Title: Kryptolebias marmoratus XP_017274412.1, metallothionein

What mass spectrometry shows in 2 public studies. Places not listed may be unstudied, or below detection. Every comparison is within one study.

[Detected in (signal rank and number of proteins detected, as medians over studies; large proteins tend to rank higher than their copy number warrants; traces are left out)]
  forebrain | #550 of 1200 (1 study)
  liver | #470 of 800 (1 study)
  brain | #530 of 810 (1 study)